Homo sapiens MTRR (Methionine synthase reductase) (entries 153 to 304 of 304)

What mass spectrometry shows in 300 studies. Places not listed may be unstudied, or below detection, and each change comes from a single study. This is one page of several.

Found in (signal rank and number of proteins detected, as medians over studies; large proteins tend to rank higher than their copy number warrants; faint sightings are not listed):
- SKOV3-IP1 cells — #4200 of 6300 (1 study)
- Caco-2 cells — #4600 of 7400 (1 study)
- A549-ACE2 cells — #4200 of 6300 (1 study)
- HFFF2 cells — #4400 of 6700 (1 study)
- MV4-11 cells — #4900 of 8400 (2 studies, 3800 to 6100)
- Caco-2 cells (Homo sapiens with Severe acute respiratory syndrome coronavirus 2) — #4600 of 7400 (1 study)
- HepG2 cells — #4700 of 7700 (7 studies, 2500 to 5400)
- hESC-derived organoids — #4600 of 7200 (1 study)
- MOLT-4 cells — #4300 of 6100 (1 study)
- umbilical vein endothelial cells — #4400 of 6500 (1 study)
- HFFF-TERT fibroblasts (Homo sapiens with Human betaherpesvirus 5) — #4900 of 7800 (1 study)
- MCF-7 cells — #4700 of 7400 (7 studies, 2100 to 5700)
- iPSC-derived macrophages — #5300 of 9100 (1 study)
- cancer-associated fibroblasts — #4400 of 6400 (1 study)
- THP-1 macrophages (Homo sapiens with Vaccinia virus) — #4700 of 7200 (1 study)
- HT-29 cells — #4800 of 7500 (3 studies, 4400 to 6400)
- retinal pigment epithelium — #4700 of 7100 (1 study)
- GP2d cells — #4600 of 6700 (1 study)
- MCF7 and T47D cells — #4800 of 7400 (1 study)
- Calu-3 cells (Homo sapiens with Severe acute respiratory syndrome coronavirus 2) — #4800 of 7400 (3 studies, 3900 to 5300)
- induced pluripotent stem cells — #5000 of 8000 (7 studies, 4400 to 6200)
- AsPC-1 cells — #4600 of 6700 (1 study)
- patient-derived tumoroids — #4600 of 6600 (1 study)
- SEM cells — #5200 of 8100 (1 study)
- LS1034 cells — #5100 of 7900 (1 study)
- cholangiocytes — #5000 of 7500 (1 study)
- aortic endothelial cells — #5400 of 8600 (1 study)
- trophectoderm-like cells — #5500 of 8600 (1 study)
- A-498 cells — #5100 of 7400 (1 study)
- KYSE-270 cells — #5300 of 8300 (1 study)
- HUVEC — #5100 of 7500 (2 studies, 4400 to 5900)
- PC-3 cells — #5400 of 8300 (2 studies, 5100 to 5700)
- SK-N-BE(2) cells — #5200 of 7600 (1 study)
- H441 cells — #5200 of 7600 (1 study)
- KBM-7 cells — #5200 of 7500 (1 study)
- urothelial cells — #5200 of 7500 (1 study)
- prostate cancer cells — #6000 of 9600 (1 study)
- brain endothelial cells — #5600 of 8500 (1 study)
- SH-SY5Y cells — #5600 of 8400 (1 study)
- LS180 cells — #6400 of 11000 (1 study)
- LNCaP cells — #5800 of 8800 (1 study)
- IMR-90 cells — #5900 of 8500 (1 study)
- Merkel cell carcinoma xenograft tumor (Homo sapiens with Mus musculus) — #7100 of 11000 (1 study)
- D283 Med cells — #6700 of 9600 (1 study)

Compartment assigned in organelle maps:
- cytosol — U2OS cells, NCI-H2009 cells, HEK293 cells, CFBE41o- cells

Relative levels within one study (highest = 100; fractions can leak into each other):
- pleura cancer cell lines 100, kidney cancer cell lines 82, prostate cancer cell lines 76, haematopoietic and lymphoid cancer cell lines 75, down to bone cancer cell lines 30
- HCC1569 cells 100, HCC70 cells 85, SK-BR-3 cells 74, HCC1937 cells 72, down to MCF7 cells 29
- HCC38 cells 100, HCC1143 cells 65, BT-20 cells 63, HCC1419 cells 59, down to MCF7 cells 32
- OCI-AML3 cells 100, PLB-985 cells 84, MM6 cells 79, PL-21 cells 75, down to NB4 cells 20
- P12-ICHIKAWA cells 100, A3 cells 74, DND-41 cells 74, MOLT-14 cells 74, down to COG-LL-394h cells 31
- HuH-6 cells 100, HuH-1 cells 99, HLF cells 84, PLC/PRF/5 cells 69, down to Hep3B cells 45
- A431 cells 100, NCI-H1975 cells 72, LPS141 cells 66, SK-MEL-147 cells 54, down to MCF7 cells 18
- MIA PaCa-2 cells 100, HPAC cells 91, PANC-1 cells 71, AsPC-1 cells 38, down to SW1990 cells 12
- NOMO-1 cells 100, MOLM-16 cells 27, K562 cells 16
- fractions of HEK293T cells: SEC61b-positive ER membrane vesicles 100, microsomes 13, whole 13

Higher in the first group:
- DZNep vs vehicle, mock-infected — human A549-ACE2 cells — quantified only in mock DZNep (n=4)
- osteogenic induction for 14 days vs growth medium (day 0), mock control cells — human ASC/TERT1 adipose-derived mesenchymal stem cells carrying an empty vector — 3× (n=3)
- osteogenic induction for 14 days vs growth medium (day 0), control shRNA cells — human ASC/TERT1 adipose-derived mesenchymal stem cells carrying a control shRNA vector — 3.3× (n=3)
- EBV infection (2 days) vs uninfected — primary B cells isolated from human peripheral blood and cultured — 3× (n=3)
- EBV infection (4 days) vs uninfected — primary B cells isolated from human peripheral blood and cultured — 3.9× (n=3)
- EBV infection (7 days) vs uninfected — primary B cells isolated from human peripheral blood and cultured — 3.8× (n=3)
- EBV infection (14 days) vs uninfected — primary B cells isolated from human peripheral blood and cultured — 3.6× (n=3)
- EBV infection (28 days) vs uninfected — primary B cells isolated from human peripheral blood and cultured — 3.5× (n=3)
- SARS-CoV-2 infection (24 h) vs mock — human Calu-3 cells — 1.5× (n=3)
- 14 days of differentiation (PBS) vs undifferentiated — human neural stem cells differentiated in culture for 14 days vs human neural stem cells in culture — quantified only in PBS (n=3)
- MFN2-FLAG re-expression vs MFN2 knockout — human HEK293 cells — 1.6× (n=5)
- PSTK knockout vs wild type — human HT-1080 cells — 1.7× (n=5)
- PSTK knockout vs wild type, both treated with BSO — human HT-1080 cells — 1.7× (n=5)
- day 21 of neuronal differentiation vs undifferentiated iPSCs — human KOLF2.1J iPSCs differentiated into neurons in culture — 5.1× (n=5)
- day 28 of neuronal differentiation vs undifferentiated iPSCs — human KOLF2.1J iPSCs differentiated into neurons in culture — 3.9× (n=5)
- pitavastatin plus GGPP vs pitavastatin alone, in BRAF-inhibitor resistant cells — human K029A melanoma cells — 1.3× (n=3)
- differentiation day 3 (72 h) vs proliferating myoblasts (day -1) — immortalized human KM155C25 skeletal muscle satellite cells — 1.3× (n=3)
- day 59 duct-like organoids vs day 13 pancreatic progenitors — pancreatic cells differentiated in vitro from human embryonic stem cell line HUES8 — 1.6× (n=3)
- 12 h after enzymatic dissociation vs undissociated monolayer — human induced pluripotent stem cell-derived retinal pigment epithelium monolayers — 1.3× (n=3)
- palbociclib alone (enlarged) vs palbociclib plus Torin1 for 6 days — human RPE1 cells arrested in G1 with palbociclib — 1.5× (n=3)
- hypospermatogenesis vs obstructive azoospermia with normal spermatogenesis — formalin-fixed paraffin-embedded testis biopsies from men with azoospermia — 2.1× (n=9)
- Sertoli cell only syndrome vs obstructive azoospermia with normal spermatogenesis — formalin-fixed paraffin-embedded testis biopsies from men with azoospermia — 3.1× (n=9)
- TBXT-inhibiting DARPin D4 vs control DARPin E3_5, both with non-targeting sgRNA — human UM-Chor1 chordoma cells expressing Cas9 — 2× (n=3)
- TBXT-inhibiting DARPin D4 vs control DARPin E3_5, both with IGFBP3 knockout — human UM-Chor1 chordoma cells expressing Cas9 — 1.8× (n=3)

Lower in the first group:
- 6 Gy irradiation (48 h) vs untreated, in PBRM1 knockout cells — human 1BR3-hTERT immortalized fibroblasts — 1.5× (n=2)
- thalidomide-degrader-resistant vs parental — human A1847 ovarian cancer cells — 1.7× (n=4)
- riboflavin-deficient vs 1 µM riboflavin medium, 96 h — human A375 melanoma cells — 2× (n=5)
- riboflavin-deficient vs 1 µM riboflavin medium, 144 h — human A375 melanoma cells — 2× (n=5)
- gefitinib (48 h) vs untreated, both with control siRNA — human A431 epidermoid carcinoma cells — 1.3× (n=3)
- gefitinib (48 h) vs untreated, both with BCL6 siRNA — human A431 epidermoid carcinoma cells — 1.4× (n=3)
- RTCB knockout vs non-targeting control, both pre-treated with interferon alpha — human A549 lung adenocarcinoma cells pre-treated with interferon alpha — 1.7× (n=4)
- dexamethasone (1 µM, 48 h) vs untreated — human A549 lung adenocarcinoma cells — 3× (n=4)
- tubercidin vs DMSO, SARS-CoV infected — human A549-ACE2 cells — quantified only in SARS-CoV DMSO (n=4)
- cortical organoids (IDMA medium) vs undifferentiated iPSCs — 10-week cortical organoids differentiated from human induced pluripotent stem cells vs human induced pluripotent stem cells (UCLiOO017-A-1 line) — quantified only in iPSC (n=3)
- STM METTL3 inhibitor vs DMSO — cultured human cells — 1.5× (n=4)
- embryoid body differentiation vs undifferentiated stem cells — embryoid bodies differentiated from human H9 embryonic stem cells vs human H9 embryonic stem cells — 1.3× (n=3)
- CB039 (24 h) vs DMSO — human HCT-116 colon cancer cells — 2.1× (n=4)
- CB093 (24 h) vs DMSO — human HCT-116 colon cancer cells — 1.9× (n=4)
- E326K GCase overexpression vs empty vector — human Flp-In T-REx HEK293 cells inducibly expressing V5-FLAG-tagged GCase or empty vector — 1.3× (n=2)
- doxycycline induction of GFP-TDP-43 wild type vs uninduced — human HEK-293 cells with a doxycycline-inducible GFP-TDP-43 wild type transgene — 1.9× (n=4)
- chronic heat stress 39 °C for 1 day vs 37 °C, Hsp90α knockout — human HEK293T cells — 1.7× (n=3)
- chronic heat stress 39 °C for 1 day vs 37 °C, Hsp90β knockout — human HEK293T cells — 1.6× (n=3)
- DMAC1 knockout vs wild type — human HEK293T cells — quantified only in wild type (n=3)
- NDUFAF1 knockout vs wild type — human HEK293T cells — 1.8× (n=3)
- NDUFAF4 knockout vs wild type — human HEK293T cells — 1.6× (n=3)
- miR-940 overexpression vs control pre-miR transfection — human HT-1080 fibrosarcoma cells — 1.6× (n=4)
- PHD2 and GSTP1 double knockout vs control — human HT29 colorectal cancer cells — 2× (n=3)
- Inflachromene (5 days) vs untreated — proliferative early-passage human IMR90 lung fibroblasts — 1.5× (n=3)
- Ngn2-induced neurons (18 days) vs hiPSCs — human hiPSC-derived Ngn2-induced neurons vs human hiPSCs — 13× (n=2)
- day 1 vs day 0 of neuronal differentiation — H9 human embryonic stem cells differentiating into induced neurons by NGN2 induction — 1.3× (n=2)
- day 2 vs day 0 of neuronal differentiation — H9 human embryonic stem cells differentiating into induced neurons by NGN2 induction — 1.7× (n=2)
- day 4 vs day 0 of neuronal differentiation — H9 human embryonic stem cells differentiating into induced neurons by NGN2 induction — 2.9× (n=2)
- day 6 vs day 0 of neuronal differentiation — H9 human embryonic stem cells differentiating into induced neurons by NGN2 induction — 3.7× (n=2); this study has 3 more such comparisons
- iPSC 201B7 vs parental dermal fibroblasts — human induced pluripotent stem cells 201B7 vs human dermal fibroblasts HDF1388 in culture — 1.6× (n=3)
- day 17 of differentiation vs day 0 — human induced pluripotent stem cells differentiated into keratinocytes in culture — 1.8× (n=5)
- day 7 of differentiation vs day 0 iPSCs — human Ff-I01 iPSCs differentiated into hepatocyte-like cells in 2D culture — 2.5× (n=3)
- day 9 of differentiation vs day 0 iPSCs — human Ff-I01 iPSCs differentiated into hepatocyte-like cells in 2D culture — 3.8× (n=3)
- day 11 of differentiation vs day 0 iPSCs — human Ff-I01 iPSCs differentiated into hepatocyte-like cells in 2D culture — 3.8× (n=3)
- day 13 of differentiation vs day 0 iPSCs — human Ff-I01 iPSCs differentiated into hepatocyte-like cells in 2D culture — 3.3× (n=3)
- day 17 of differentiation vs day 0 iPSCs — human Ff-I01 iPSCs differentiated into hepatocyte-like cells in 2D culture — 12× (n=2)
- pitavastatin (24 h) vs DMSO, in BRAF-inhibitor resistant cells — human K029A melanoma cells — 1.3× (n=3)
- day 15 of differentiation vs day 0, wild type — human LUHMES cells differentiated towards neurons in culture — quantified only in WT day 0 (n=3)
- TGF-β1 (10 days) vs untreated — human MCF10A cells — 1.6× (n=2)
- long-term estrogen-deprived (LTED) cells in their own estrogen-free medium vs parental cells in normal medium — human MCF7 breast cancer cells — 1.8× (n=3)
- long-term estrogen deprivation vs parental regular medium — human MCF7 breast cancer cells — 2.1× (n=3)
- palbociclib (7 days) vs DMSO, in serum-containing medium — human MDA-MB-231 breast cancer cells — 1.5× (n=2)
- DOT1L inhibitor plus EZH2 inhibitor vs DMSO — human OCI-Ly8 diffuse large B cell lymphoma cells — 1.6× (n=4)
- compound T (48 h) vs DMSO — human PC3 cells — 2.7× (n=3)
- JNJ-64619178 plus indisulam (96 h) vs DMSO — human PSN1 pancreatic cancer cells — 1.9× (n=8)
- day 3 vs day 0 of neuronal induction, 2D culture — human ReNcell neural stem cells differentiated into neurons — 1.7× (n=2)
- day 8 vs day 0 of neuronal induction, 2D culture — human ReNcell neural stem cells differentiated into neurons — 1.9× (n=2)
- day 18 vs day 0 of neuronal induction, 2D culture — human ReNcell neural stem cells differentiated into neurons — 1.8× (n=2)
- day 3 vs day 0 of neuronal induction, 3D culture — human ReNcell neural stem cells differentiated into neurons — 1.5× (n=2); this study has 2 more such comparisons
- CTCF degradation by IAA (24 h) vs untreated — human SEM B-cell acute lymphoblastic leukemia cells carrying an auxin-inducible degron on CTCF — 1.4× (n=3)
- CTCF degradation by IAA (48 h) vs untreated — human SEM B-cell acute lymphoblastic leukemia cells carrying an auxin-inducible degron on CTCF — 1.4× (n=3)
- 10 µM TCBPA vs DMSO (8 days) — in vitro differentiated human SGBS adipocytes — 2× (n=4)
- differentiation for 10 days vs undifferentiated, wild type — human SH-SY5Y neuroblastoma cells — 1.8× (n=3)
- MZ1-resistant vs parental — human SUM159 breast cancer cells — 1.7× (n=4)
- hypoxia vs normoxia, both at pH 6.4 — human SW1222 colorectal cancer cells — 1.9× (n=3)
- acidic pH 6.4 vs pH 7.4, both in hypoxia — human SW1222 colorectal cancer cells — 1.8× (n=3)
- PMA-differentiated M0 macrophages vs undifferentiated THP-1 monocytes — PMA-differentiated human THP-1 macrophages vs human THP-1 cells — 1.6× (n=3)
- 2% DMSO vs N2B27 medium without DMSO — human naive pluripotent stem cells differentiated in 2D culture toward trophectoderm — 1.8×
- CPSF6 knockdown vs non-silencing control, both at 39 °C — human U-2 OS osteosarcoma cells — quantified only in control 39 °C (n=4)

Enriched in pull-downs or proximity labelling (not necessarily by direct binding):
- RAF1 catalytic domain-TurboID vs GFP-TurboID, both in full medium — streptavidin pull-downs of biotinylated proteins from human cells with doxycycline-inducible TurboID fusions — 2.3× (n=3)
- APEX2-ULK1 vs APEX2 alone, both with non-targeting siRNA — APEX2 proximity-labelling streptavidin pull-downs from human HEK293 Flp-In T-REx cells — quantified only in APEX2-ULK1, control siRNA (n=3)
- APEX2-ULK1 vs APEX2 alone, both with FIP200 siRNA — APEX2 proximity-labelling streptavidin pull-downs from human HEK293 Flp-In T-REx cells — 4.5× (n=3)
- TurboID::SQSTM1 pull-down vs TurboID alone — streptavidin pull-downs of biotinylated proteins from human HEK-293T cells transduced with lentiviral constructs — 2.2× (n=4)
- APEX2-ULK1 wild type vs APEX2 alone, both tethered to mitochondria — APEX2 proximity-labelling streptavidin pull-downs from human U2OS Flp-In T-REx cells expressing mitochondria-anchored FRB-FIS1 — quantified only in ULK1 wild-type (n=3)

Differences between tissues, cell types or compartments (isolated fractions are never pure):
- nucleus vs cytosol, resting cells — Homo sapiens CD4+ T cells — 3.8× lower (n=3)
- membrane/organelle fraction vs cytosol, resting cells — Homo sapiens CD4+ T cells — 3× lower (n=3)
- nuclear fraction vs cytoplasmic fraction — Homo sapiens HEK293F cells — quantified only in cytoplasm input (n=4)

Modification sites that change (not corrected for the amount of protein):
- S171 phosphorylation (Q9UBK8): cisplatin for 24 h vs untreated, V5 control cells — human OVCAR5 ovarian cancer cells — 2.5× lower (n=4)
- S171 phosphorylation (Q9UBK8): cisplatin for 24 h vs untreated, V5-CT45 cells — human OVCAR5 ovarian cancer cells — 2.3× lower (n=4)
- S171 phosphorylation (Q9UBK8): DYRK1A(WT)-SFB overexpression vs parental — human RPE-1 retinal pigment epithelial cells — 1.4× lower (n=4)
- S171 phosphorylation (Q9UBK8): kinase-dead DYRK1A(K188R)-SFB vs wild-type DYRK1A-SFB overexpression — human RPE-1 retinal pigment epithelial cells — 1.6× higher (n=4)
- S171 phosphorylation (Q9UBK8): LB-100 (4 µM, 12 h) vs untreated — human SW-480 colorectal adenocarcinoma cells — 2.4× higher (n=4)
- S189 phosphorylation (Q9UBK8): okadaic acid vs untreated — human retinal pigment epithelial cells — 1.5× higher (n=3)